**C4B63_51g207 – Nodulin-like domain-containing protein in Trypanosoma cruzi [A0A2V2V450]**

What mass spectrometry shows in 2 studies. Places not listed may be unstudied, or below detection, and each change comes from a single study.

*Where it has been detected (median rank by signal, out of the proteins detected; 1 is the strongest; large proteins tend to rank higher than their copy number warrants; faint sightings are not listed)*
  cultured cells: no. 1900 of 3200 (1 study)

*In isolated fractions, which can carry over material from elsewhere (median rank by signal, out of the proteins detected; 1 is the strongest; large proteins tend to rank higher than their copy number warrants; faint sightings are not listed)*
  cultured cells, soluble fraction: no. 380 of 2000 (1 study)

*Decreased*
  metacyclic trypomastigotes vs epimastigotes, in Trypanosoma cruzi Sylvio X10 metacyclic trypomastigotes purified from culture vs Trypanosoma cruzi Sylvio X10 epimastigotes from axenic culture: 5.3-fold (n=4)
  amastigotes vs epimastigotes, in Trypanosoma cruzi Sylvio X10 amastigotes purified from infected H9-C2 cardiomyocyte cultures vs Trypanosoma cruzi Sylvio X10 epimastigotes from axenic culture: 14-fold (n=4)
  cell-derived trypomastigotes vs epimastigotes, in Trypanosoma cruzi Sylvio X10 cell culture-derived trypomastigotes from infected H9-C2 cardiomyocyte cultures vs Trypanosoma cruzi Sylvio X10 epimastigotes from axenic culture: 1.9-fold (n=4)